## BMAL1 co-immunoprecipitation from mouse liver nucleoplasm at ZT8, compared with IgG control

BMAL1 is a core circadian clock transcription factor that pairs with CLOCK to activate E-box-driven genes. Endogenous BMAL1 was immunoprecipitated from the nucleoplasmic fraction of wild-type mouse livers collected at ZT8, eight hours after lights-on and during the animals' resting phase. Bound proteins were compared with a rabbit IgG pull-down from pooled nucleoplasmic and nucleolar material of the same livers.

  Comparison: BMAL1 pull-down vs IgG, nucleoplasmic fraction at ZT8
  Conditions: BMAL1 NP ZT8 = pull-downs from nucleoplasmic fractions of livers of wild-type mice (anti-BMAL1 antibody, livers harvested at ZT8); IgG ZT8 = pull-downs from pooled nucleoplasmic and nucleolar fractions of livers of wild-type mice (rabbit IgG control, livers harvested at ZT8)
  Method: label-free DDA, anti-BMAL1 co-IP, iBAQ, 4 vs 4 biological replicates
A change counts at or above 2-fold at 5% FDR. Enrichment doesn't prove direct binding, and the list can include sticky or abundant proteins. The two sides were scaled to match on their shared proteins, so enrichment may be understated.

Of 892 proteins tested, 39 were enriched.

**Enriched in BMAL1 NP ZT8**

| Gene name | Accession | Protein | Fold change | Consistent replicates |
| --- | --- | --- | --- | --- |
| Bmal1 | Q9WTL8 | Basic helix-loop-helix ARNT-like protein 1 | 1400x | 4/4 |
| Clock | O08785 | Circadian locomoter output cycles protein kaput | 77x | 4/4 |
| Ilkap | Q8R0F6 | Integrin-linked kinase-associated serine/threonine phosphatase 2C | 27x | 4/4 |
| Tmem102 | Q3UPR7 | Transmembrane protein 102 | 25x | 4/4 |
| Dctn2 | Q99KJ8 | Dynactin subunit 2 | 20x | 4/4 |
| Ppa2 | Q91VM9 | Inorganic pyrophosphatase 2, mitochondrial | 19x | 4/4 |
| Dock7 | Q8R1A4 | Dedicator of cytokinesis protein 7 | 11x | 4/4 |
| Itprid2 | Q922B9 | Protein ITPRID2 | 7x | 4/4 |
| Prdx5 | P99029 | Peroxiredoxin-5, mitochondrial | 6x | 4/4 |
| Gpx4 | O70325 | Phospholipid hydroperoxide glutathione peroxidase GPX4 | 4.6x | 4/4 |
| Asgr1 | P34927 | Asialoglycoprotein receptor 1 | 4.4x | 4/4 |
| Zbtb20 | Q8K0L9 | Zinc finger and BTB domain-containing protein 20 | 4.3x | 4/4 |
| Sult2a8 | Q8BGL3 | Sulfotransferase 2A8 | 4.2x | 4/4 |
| Park7 | Q99LX0 | Parkinson disease protein 7 homolog | 4.1x | 4/4 |
| Cracr2b | Q80ZJ8 | EF-hand calcium-binding domain-containing protein 4A | 4x | 4/4 |
| Mpst | Q99J99 | 3-mercaptopyruvate sulfurtransferase | 3.8x | 4/4 |
| Hibadh | Q99L13 | 3-hydroxyisobutyrate dehydrogenase, mitochondrial | 3.5x | 4/4 |
| Mrps5 | Q99N87 | Small ribosomal subunit protein uS5m | 3.2x | 4/4 |
| Agxt2 | Q3UEG6 | Alanine--glyoxylate aminotransferase 2, mitochondrial | 3x | 4/4 |
| Selenbp2/Selenbp1 | Q63836 | Selenium-binding protein 2 | 2.5x | 4/4 |
| Sec31b | Q3TZ89 | Protein transport protein Sec31B | 2.5x | 4/4 |
| Tkfc | Q8VC30 | Triokinase/FMN cyclase | 2.4x | 4/4 |
| Ca3 | P16015 | Carbonic anhydrase 3 | 2.4x | 4/4 |
| Asl | Q91YI0 | Argininosuccinate lyase | 2.3x | 4/4 |
| Flnb | Q80X90 | Filamin-B | 2.3x | 4/4 |
| Syncrip | Q7TMK9 | Heterogeneous nuclear ribonucleoprotein Q | 2.3x | 4/4 |
| Pdhb | Q9D051 | Pyruvate dehydrogenase E1 component subunit beta, mitochondrial | 2.3x | 4/4 |
| Acsf2 | Q8VCW8 | Medium-chain acyl-CoA ligase ACSF2, mitochondrial | 2.2x | 4/4 |
| Akr7a2 | Q8CG76 | Aflatoxin B1 aldehyde reductase member 2 | 2.1x | 4/4 |
| Otc | P11725 | Ornithine transcarbamylase, mitochondrial | 2.1x | 4/4 |
| Prdx3 | P20108 | Thioredoxin-dependent peroxide reductase, mitochondrial | 2.1x | 4/4 |
| Elavl1 | P70372 | ELAV-like protein 1 | 2.1x | 4/4 |
| Hmgcl | P38060 | Hydroxymethylglutaryl-CoA lyase, mitochondrial | 2.1x | 4/4 |
| Agl | F8VPN4 | Protein Agl | 2x | 4/4 |
| Ptgr3 | Q8BGC4 | Prostaglandin reductase-3 | 2x | 4/4 |
| Gstz1 | Q9WVL0 | Maleylacetoacetate isomerase | 2x | 4/4 |

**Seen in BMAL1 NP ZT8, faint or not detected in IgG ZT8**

| Gene | Protein id | Description | Replicates detected |
| --- | --- | --- | --- |
| Cbs | Q91WT9 | Cystathionine beta-synthase | 4/4 |
| Lrch3 | Q8BVU0 | DISP complex protein LRCH3 | 4/4 |
| Abhd16a | Q9Z1Q2 | Phosphatidylserine lipase ABHD16A | 4/4 |

CLOCK, BMAL1's canonical heterodimer partner, is the most strongly enriched protein after the bait, which indicates the native clock complex was captured. Many of the other enriched proteins are abundant hepatocyte metabolic and mitochondrial enzymes, such as argininosuccinate lyase and pyruvate dehydrogenase, so some of these may be nonspecific carryover from a crude fraction rather than direct partners. The control pull-down was made from pooled fractions, not from the nucleoplasm alone.